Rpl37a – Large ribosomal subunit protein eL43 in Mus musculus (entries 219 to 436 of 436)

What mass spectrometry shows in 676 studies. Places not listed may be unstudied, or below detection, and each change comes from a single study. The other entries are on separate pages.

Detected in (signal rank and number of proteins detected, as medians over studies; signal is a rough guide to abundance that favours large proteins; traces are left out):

- lung tumor	no. 1800 of 5000 (2 studies, 1100 to 2500)
- cortical cultures	no. 1700 of 4200 (1 study)
- muscle	no. 1500 of 3500 (1 study)
- cerebrospinal fluid	no. 1400 of 2800 (1 study)
- saliva	no. 1400 of 2700 (1 study)
- blood basophils	no. 1600 of 3700 (1 study)
- cerebral cortex	no. 2000 of 5800 (10 studies, middle half 1800 to 2700)
- tibialis anterior muscle	no. 1500 of 3000 (1 study)
- blood myeloid cells	no. 2100 of 6000 (1 study)
- subcutaneous white adipose tissue	no. 2300 of 6900 (2 studies, 2200 to 2400)
- bone marrow neutrophils	no. 1800 of 4000 (3 studies, 1300 to 2500)
- hippocampus	no. 2000 of 5300 (22 studies, middle half 1600 to 3000)
- sperm	no. 1800 of 4200 (3 studies, 760 to 2200)
- bone marrow-derived dendritic cells (Mus musculus with Murine coronavirus)	no. 1400 of 2600 (1 study)
- sciatic nerve	no. 2300 of 6700 (4 studies, 600 to 3500)
- embryonic cerebral cortex	no. 2200 of 6200 (2 studies, 550 to 3900)
- MH22a cells	no. 2300 of 6300 (1 study)
- brain	no. 2200 of 5600 (29 studies, middle half 1400 to 2800)
- cultured hippocampal neurons	no. 1900 of 4400 (1 study)
- germinal vesicle oocytes	no. 1800 of 3800 (2 studies, 930 to 2600)
- hippocampal graft (Homo sapiens with Mus musculus)	no. 2600 of 7600 (1 study)
- cortex	no. 1700 of 3400 (2 studies, 1600 to 1800)
- EpH4 cells	no. 1300 of 1800 (1 study)
- gonadal white adipocytes	no. 2600 of 7600 (1 study)
- MII oocytes	no. 2200 of 5200 (2 studies, 1500 to 2800)
- kidney abscess (Mus musculus with Staphylococcus aureus)	no. 1400 of 2100 (1 study)
- soleus muscle	no. 2100 of 4800 (5 studies, 890 to 3000)
- hippocampal CA pyramidal cell layer	no. 1900 of 3800 (1 study)
- alveolar macrophages	no. 2000 of 4000 (1 study)
- triceps brachii muscle	no. 1400 of 2000 (1 study)
- gastrocnemius muscle	no. 2100 of 4700 (2 studies, 1700 to 2600)
- epididymal white adipose tissue	no. 2200 of 4800 (5 studies, 250 to 2700)
- podocytes	no. 2300 of 5500 (2 studies, 1100 to 3600)
- kidney tubules	no. 2500 of 6100 (2 studies, 2100 to 2800)
- bone marrow-derived dendritic cells	no. 1700 of 2900 (2 studies, 1300 to 2100)
- diaphragm	no. 2600 of 6100 (1 study)
- KP-1 cells	no. 2000 of 3600 (1 study)
- peritoneal mast cells	no. 2300 of 4700 (1 study)
- colon epithelium (Mus musculus with Citrobacter rodentium)	no. 2600 of 6300 (1 study)
- full-grown oocytes	no. 2000 of 3400 (1 study)
- circle of Willis	no. 2200 of 4000 (1 study)
- back skin	no. 2100 of 3600 (1 study)
- dentate gyrus granule cell layer	no. 2100 of 3700 (1 study)
- late 1-cell embryo	no. 2500 of 5200 (2 studies, 1700 to 3300)
- synovial fluid cells	no. 1900 of 3100 (1 study)
- embryo head	no. 3000 of 7400 (1 study)
- spinal cord	no. 2100 of 3500 (3 studies, 1200 to 2300)
- spleen T cells	no. 2100 of 3300 (1 study)
- striatum	no. 3000 of 6500 (5 studies, 980 to 3800)
- inhibitory forebrain neurons	no. 2300 of 3800 (1 study)
- late 2-cell embryo	no. 2700 of 5200 (2 studies, 2000 to 3400)
- subcutaneous adipose tissue	no. 3500 of 8700 (1 study)
- calvaria	no. 2600 of 4600 (1 study)
- Hoxb8-derived neutrophils	no. 2400 of 3900 (1 study)
- liver sinusoidal endothelial cells	no. 3200 of 6500 (1 study)
- lung neutrophils	no. 2600 of 4200 (1 study)
- prefrontal cortex	no. 3200 of 6200 (3 studies, 3100 to 4000)
- KPK cells	no. 2400 of 3700 (1 study)
- lung fibroblasts	no. 3400 of 7100 (1 study)
- MIN6 cells	no. 3100 of 5600 (2 studies, 1100 to 5000)
- astrocytes	no. 3500 of 6800 (2 studies, 2600 to 4300)
- visceral adipose tissue	no. 4000 of 8700 (1 study)
- large intestine	no. 3800 of 7300 (1 study)
- thalamus	no. 4300 of 8800 (1 study)
- forebrain	no. 4200 of 7600 (1 study)
- pelvis	no. 3900 of 6100 (1 study)
- forearm bone	no. 4200 of 6400 (1 study)
- femur	no. 4300 of 6200 (1 study)
- glomeruli	no. 6600 of 9700 (1 study)

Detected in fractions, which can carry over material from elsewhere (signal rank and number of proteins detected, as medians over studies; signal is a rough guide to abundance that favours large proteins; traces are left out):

- cortical neuron soma, soma	no. 70 of 5800 (1 study)
- neocortex, polysomes	no. 96 of 2000 (1 study)
- neocortex, 80S ribosomes	no. 100 of 2200 (1 study)
- MC3T3-E1 cells, matrix vesicles	no. 88 of 1600 (1 study)
- forebrain, ribosome-enriched fraction	no. 48 of 400 (1 study)
- induced regulatory T cells, cell surface	no. 130 of 2400 (1 study)
- pluripotent stem cells, chromatin	no. 210 of 5600 (1 study)
- embryonic tissues, ribosomes	no. 68 of 570 (1 study)
- bone marrow-derived dendritic cells, phagosomes	no. 140 of 2300 (1 study)
- GT1-7 cells, light organelle pellet	no. 190 of 3500 (1 study)
- GT1-7 cells, mitochondria	no. 190 of 3400 (1 study)
- J774 macrophages, light membranes	no. 190 of 3100 (1 study)
- stem cells, chromatin	no. 220 of 4300 (1 study)
- Engelbreth-Holm-Swarm sarcoma, extracellular matrix	no. 140 of 1600 (1 study)
- B16-F10 cells, protein aggregates	no. 170 of 1400 (1 study)
- inferior colliculus, synaptosome-enriched P2 fraction	no. 330 of 4700 (1 study)
- macrophages, ribosomes	no. 190 of 1400 (1 study)
- brain, extracellular vesicles	no. 320 of 3700 (1 study)
- embryonic stem cells, ribosome-associated proteins	no. 150 of 730 (1 study)
- embryonic stem cells, ribosome pellet	no. 160 of 730 (1 study)
- C2C12 cells, cytoplasm	no. 500 of 6900 (1 study)
- cytotoxic T cells, culture medium	no. 200 of 1000 (1 study)
- RAW264.7 cells, exosomes	no. 190 of 790 (1 study)
- liver, nuclear extract	no. 550 of 6500 (1 study)
- brain, pericentric heterochromatin	no. 370 of 2800 (1 study)
- brain, nucleus	no. 380 of 3100 (1 study)
- liver, nucleus	no. 380 of 2800 (1 study)
- testis, 80S ribosomes	no. 270 of 1400 (1 study)
- heart left ventricle, soluble fraction	no. 480 of 3800 (1 study)
- kidney, nuclear extract	no. 670 of 7200 (1 study)
- heart, decellularized extracellular matrix	no. 420 of 2600 (1 study)
- embryonic stem cells, cytosol	no. 490 of 3300 (1 study)
- liver, mitochondria	no. 470 of 2200 (3 studies, 89 to 770)
- Neuro-2a cells, soluble fraction	no. 380 of 1300 (1 study)
- small intestinal epithelial cells, cytosol	no. 760 of 4900 (1 study)
- mesothelial cells, cytosol	no. 700 of 4200 (1 study)
- cancer-associated fibroblasts, culture medium	no. 650 of 3400 (1 study)
- MH-S cells, extracellular vesicles	no. 730 of 4300 (1 study)
- liver, membranes	no. 660 of 3500 (1 study)
- brain microvessels, microvascular fragments	no. 1100 of 9100 (1 study)
- embryonic stem cells, chromatin	no. 740 of 4200 (3 studies, 430 to 2300)
- liver, pericentric heterochromatin	no. 540 of 2100 (1 study)
- mesothelial cells, membranes	no. 900 of 6000 (1 study)
- C2C12 cells, nucleus	no. 890 of 5800 (1 study)
- frontal cortex, synaptosomes	no. 690 of 3000 (1 study)
- embryonic stem cells, nucleus	no. 820 of 4200 (1 study)
- liver, post-nuclear supernatant	no. 830 of 3800 (1 study)
- primary myoblasts, cytoplasm	no. 830 of 3800 (1 study)
- small intestinal epithelial cells, membranes	no. 1100 of 6400 (1 study)
- lung, nuclear extract	no. 1300 of 7400 (1 study)
- embryonic fibroblasts, membranes	no. 910 of 3700 (1 study)
- cerebral cortex, cytosol	no. 1400 of 8200 (1 study)
- bone marrow, cytoplasm	no. 1300 of 7300 (1 study)
- embryonic stem cells, nuclear extract	no. 1000 of 3800 (1 study)
- hepatic stellate cells, cytosol	no. 930 of 3100 (1 study)
- epiblast stem cells, chromatin	no. 1100 of 4000 (1 study)

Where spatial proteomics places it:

- ribosome	kidney, liver, tibialis anterior muscle

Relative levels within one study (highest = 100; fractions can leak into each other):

- blastocyst 100, morula 57, 1-cell embryo 16, metaphase II oocytes 14, down to 8-cell embryo 7
- left ventricle 100, right ventricle 59, right atrium 32, left atrium 29
- liver 100, spleen 64, kidney 59, skeletal muscle 42, down to heart 21
- liver 100, kidney 68, brain 29
- thymus 100, spleen 80, lung 31, kidney 17
- blastocyst 100, morula 39, 8-cell embryo 38, MII oocytes 27, down to late 2-cell embryo 17
- liver 100, kidney 53, brain 35
- bone marrow 100, spleen 94, lung 72, stomach 67, down to liver 39
- paw skin 100, dorsal root ganglion 47, dorsal spinal cord 20, sciatic nerve 6
- fractions of neural stem cells: cytosol 100, whole 56, nucleus 26
- fractions of 4T1 cells: 2800 g pellet 100, small extracellular vesicles 97, large extracellular vesicles 63, motile vesicles 48, down to blebbisomes 12

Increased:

- 8-cell embryo vs 4-cell embryo [mouse oocytes and preimplantation embryos]: 2.1x (n=3)
- LPS + IL-4 stimulation vs naive [primary B cells from mouse lymph nodes, activated in culture]: 1.9x (n=3)
- LPS and IL-4 (24 h) vs naive [CD19+ B cells sorted from lymph nodes of adult C57BL/6 mice]: 1.8x (n=3)
- TLR9 ligand added vs none, in wild-type B cells stimulated with anti-IgM and anti-CD40 [splenic CD23+ B cells from mice, purified and stimulated in vitro]: 1.4x (n=4)
- TLR9 ligand added vs none, in Rock1 knockout B cells stimulated with anti-IgM and anti-CD40 [splenic CD23+ B cells from mice, purified and stimulated in vitro]: 1.3x (n=4)
- anti-CD40 + IL-4 (40 h) vs naive [B cells purified from lymph nodes of adult C57BL/6 mice]: 2.2x (n=3)
- anti-IgM (40 h) vs naive [B cells purified from lymph nodes of adult C57BL/6 mice]: 2.7x (n=3)
- anti-IgM + anti-CD40 (40 h) vs naive [B cells purified from lymph nodes of adult C57BL/6 mice]: 2.3x (n=3)
- anti-IgM + anti-CD40 + IL-4 (40 h) vs naive [B cells purified from lymph nodes of adult C57BL/6 mice]: 2x (n=3)
- anti-IgM + IL-4 (40 h) vs naive [B cells purified from lymph nodes of adult C57BL/6 mice]: 1.9x (n=3)
- blastocyst vs full-grown oocyte [blastocysts from C57BL/6J female x PWK/PhJ male mice, cultured in vitro from 8-cell embryos vs full-grown oocytes of C57BL/6J female mice]: 5.1x (n=2)
- mTOR inhibitor (5 days) vs normal E4.5 [single pre-implantation mouse embryos]: 1.9x (n=4)
- leukemia with heterozygous mutant IL7R vs control pro/pre-B cells [sorted CD45-intermediate B220-intermediate IgM-negative pro- and pre-B cell precursors from bone marrow of mice]: 1.9x (n=3)
- leukemia with homozygous mutant IL7R vs control pro/pre-B cells [sorted CD45-intermediate B220-intermediate IgM-negative pro- and pre-B cell precursors from bone marrow of mice]: 1.6x (n=3)
- repetitive mild closed head injury with vehicle vs naive uninjured [brain of adult male C57BL/6 mice]: 1.8x (n=4)
- 24 h anti-CD3/CD28 activation vs resting, wild type [naive CD4 T cells sorted from lymph nodes of mice]: 1.7x (n=3)
- CD3/CD28 stimulation for 48 h vs not stimulated, Foxk1 knockout [CD8+ T cells from wild-type mice]: 1.6x (n=4)
- neonatal vs normal-hearing adult [cochleae of male BALB/c mice vs cochleae of adult male BALB/c mice]: quantified only in Neonate (n=3)
- Bud23 knockout (Mck-Cre) vs Cre-negative littermate control [hearts of 26-day-old Bud23 fl/fl mice]: 1.7x (n=3)
- heterozygous Chchd10 mutant knock-in vs wild type [heart tissue of mice]: 1.7x (n=4)
- CMTR1 conditional knockout (Emx1-Cre) vs wild type [hippocampus of 10-week-old male mice]: 1.3x (n=4)
- wild-type Citrobacter rodentium infection vs uninfected [intestinal epithelial cells isolated from the colon of mice]: 1.5x (n=2)
- IgE and IL-4 vs untreated [cultured primary mouse mast cells]: 1.6x (n=4)
- IL-4 and IL-33 vs untreated [cultured primary mouse mast cells]: 1.5x (n=4)
- 24 h activation with anti-CD3/CD28 vs resting, young mice [naive CD4+ T cells purified from spleens of mice]: 1.9x (n=3)
- cycloheximide vs control [mouse NIH/3T3 fibroblasts]: 1.8x (n=4)
- ERK inhibitor (24 h) vs DMSO [primary myoblasts isolated from mouse gastrocnemius muscle and expanded in culture]: 1.6x (n=3)
- round spermatids vs late diplotene spermatocytes [sorted male germ cells from mouse testis]: 4.1x (n=3)
- early diplotene vs late pachytene spermatocytes [sorted male germ cells from mouse testis]: 3.3x (n=3)

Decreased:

- activated vs naive [primary B cells from mouse lymph nodes]: 3.9x (n=3)
- 4 weeks vs 1 week of age [brain of C57BL/6J mice]: 1.9x (n=9)
- Beng50 vs untreated, wild-type cells [cultured mouse cells with wild-type ZNG1]: 1.7x (n=4)
- type 2 diabetes (DMSO vehicle) vs healthy control [hippocampus of adult mice]: 1.8x (n=4)
- hypoxia (10% O2) 48 h vs normoxia [mouse HL-1 cardiomyocyte cells]: 1.7x (n=3)
- postnatal day 30 vs postnatal day 1, wild type [whole lenses of postnatal day 30 C57BL/6J mice vs whole lenses of postnatal day 1 C57BL/6J mice]: 1.5x (n=3)
- CDAHFD vs regular chow [liver of mice]: 1.6x (n=6)
- high-fat diet vs low-fat diet [liver of mice]: 1.5x (n=5)
- high-fat diet vs normal chow diet [liver of mice]: 1.9x (n=8)
- day 21 vs day 7 of osteogenic differentiation [matrix vesicles isolated from extracellular matrix of MC3T3-E1 mouse osteoblast cultures]: 7.1x (n=3)
- E15.5 vs E14 [neocortex lysate of CD-1 mice]: 1.6x (n=3)
- beta-cell Atg7 knockout vs littermate control [islets of Langerhans from young adult mice]: 1.4x (n=3)
- Maea conditional knockout (Vav1-Cre) vs wild type [sorted blood reticulocytes of mice]: 1.3x (n=2)
- 14-week-old vs 4-week-old females [sciatic nerve of C57BL/6J mice]: 1.8x (n=3)
- early pachytene vs zygotene spermatocytes [sorted male germ cells from mouse testis]: 2.2x (n=3)

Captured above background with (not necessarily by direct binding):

- GFP-Eps8 pull-down vs GFP alone, both treated with 50 µM CK-666 for 1 h [anti-GFP pull-downs from mouse CAD cells]: quantified only in Eps8 CK-666 (n=5)
- MECP2 BioID pull-down vs luciferase BioID control [BioID streptavidin pull-downs from cultured mouse cortical neurons]: 2.2x (n=3)
- FUS pull-down vs control pull-down [affinity pull-downs from cultured mouse cells]: 4.2x (n=4)
- AMPK-alpha pull-down vs normal IgG pull-down, after sham injury [immunoprecipitates from lysed sciatic dorsal root ganglia of adult mice]: 4.3x (n=2)
- AMPK-alpha pull-down vs normal IgG pull-down, after sciatic nerve axotomy [immunoprecipitates from lysed sciatic dorsal root ganglia of adult mice]: 5.3x (n=2)
- IFT140 pull-down vs GFP control pull-down, in wild-type embryos [immunoprecipitates from E11.5 mouse embryos]: 2.1x (n=6)
- BirA*-Roquin-1 pull-down vs BirA* alone [streptavidin pull-downs of BirA*-fusion proximity labeling in mouse embryonic fibroblasts (MEFs)]: 7x (n=4)
- Klf2 pull-down vs control pull-down [nuclear extracts of mouse embryonic stem cells incubated with beads]: 2.5x (n=2, technical repeats)
- ADNP-Avi-3xFLAG pull-down vs untagged control [streptavidin pull-downs from mouse embryonic stem cells]: 6.1x (n=3)
- KLF5 antibody pull-down vs IgG control [anti-KLF5 and control IgG immunoprecipitations from mouse E14 embryonic stem cells]: 3.5x (n=3)
- FLAG-Par3A pull-down vs FLAG alone [anti-FLAG pull-downs from mouse IMCD cells transfected with FLAG-tagged constructs]: quantified only in Par3A bait (n=4)
- GFP-N-WASP pull-down vs GFP alone, both stimulated with LPA for 15 min [GFP-Trap pull-downs from N-WASP CRISPR knockout mouse KPC pancreatic cancer cells stably expressing GFP or GFP-N-WASP]: 2.5x (n=3)
- double-stranded ISD vs single-stranded ISD DNA [nucleic acid affinity pull-downs from lysates of mouse RAW 264.7 macrophages]: 2.4x (n=4)
- Anxa1-Cre APEX2 pull-down vs Cre-negative control, Lrrk2 G2019S vehicle [streptavidin pull-downs of APEX2-biotinylated proteins from the substantia nigra pars compacta of adult mice with Anxa1-Cre-targeted dopamine neurons]: 19x (n=3)

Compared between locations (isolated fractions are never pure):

- MoVes vs small EVs [extracellular vesicles from mouse 4T1 breast cancer cells]: 1.8x lower (n=3)
- brain capillary fraction vs whole brain lysate [Mus musculus]: 1.5x higher (n=4)
- cerebellum vs hippocampus, males [Mus musculus synaptic membranes]: 1.8x lower (n=4)
- dorsal spinal cord vs dorsal root ganglia [Mus musculus]: 2.1x lower (n=6)
- BFP-positive vs reporter-negative cells [FACS-sorted cells from mouse embryonic stem cell-derived gastruloids]: 1.8x higher (n=3)
- GFP-positive vs reporter-negative cells [FACS-sorted cells from mouse embryonic stem cell-derived gastruloids]: 1.5x higher (n=3)
- kidney vs brain [Mus musculus]: 2.4x higher (n=2)
- kidney vs brain [Mus musculus]: 1.5x higher (n=2)
- kidney vs liver, ZT7 [Mus musculus nuclear extract]: 3.9x lower (n=3)
- left atrium vs left ventricle [heart tissue of mice]: 3.5x lower (n=3)
- Lgr5-high cells vs Lgr5-low cells [Mus musculus]: 1.9x higher (n=12)
- liver vs kidney [Mus musculus]: 1.7x higher (n=4)
- liver vs brain [Mus musculus]: 3.5x higher (n=2)
- liver vs brain [Mus musculus]: 2.8x higher (n=2)
- lung vs kidney [Mus musculus]: 1.6x higher (n=3)
- lung vs liver, ZT7 [Mus musculus nuclear extract]: 7.2x lower (n=3)
- lung vs liver, ZT10 [Mus musculus nuclear extract]: 4.6x lower (n=3)
- nucleus vs whole cell input [mouse neural stem cells]: 2.1x lower (n=4)
- nucleus vs cytosol [mouse neural stem cells]: 4x lower (n=4)
- outer nuclear layer vs photoreceptor segments, in control mice [Mus musculus]: 1.7x lower (n=6)
- right atrium vs right ventricle [heart tissue of mice]: 1.8x lower (n=3)
- TIS vs parental cell lysate [Mus musculus T-cell blasts]: 5.5x lower (n=3)
- exosomes vs parental cell lysate [Mus musculus T-cell blasts]: 4x lower (n=3)